Title: CDGSH Iron Sulfur Domain protein homolog (cisd-1), Caenorhabditis elegans [Q5FC71]

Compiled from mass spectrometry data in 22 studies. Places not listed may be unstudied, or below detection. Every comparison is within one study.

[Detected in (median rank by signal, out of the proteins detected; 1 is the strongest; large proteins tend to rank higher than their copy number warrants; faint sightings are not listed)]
whole body	#520 of 5100 (4 studies, 360 to 810)
whole organism	#590 of 4000 (6 studies, 310 to 780)
whole animal	#780 of 5000 (3 studies, 760 to 1800)
germline	#360 of 720 (1 study)
whole worm	#520 of 1400 (1 study)
young adult	#1000 of 4900 (3 studies, 550 to 1900)
larva	#930 of 3300 (1 study)
gonad	#900 of 2500 (1 study)
intestine	#840 of 2100 (1 study)
adult worm	#870 of 2100 (1 study)
dauer larva	#1100 of 3100 (1 study)

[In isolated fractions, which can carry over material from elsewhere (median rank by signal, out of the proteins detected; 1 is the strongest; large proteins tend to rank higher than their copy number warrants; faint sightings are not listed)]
whole animal, polysomes	#180 of 2900 (1 study)
whole animal, insoluble fraction	#910 of 3900 (1 study)

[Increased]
adult day 10 vs adult day 1, in single whole adult Caenorhabditis elegans worms: 1.8-fold (n=10)

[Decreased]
day 6 vs day 0, wild type, in insoluble protein aggregates from Caenorhabditis elegans: 1.9-fold (n=3)

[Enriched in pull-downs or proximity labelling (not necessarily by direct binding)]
ENDU-2::EGFP pull-down vs control pull-down, in anti-GFP immunoprecipitates from Caenorhabditis elegans animals: quantified only in ENDU-2 IP (n=2)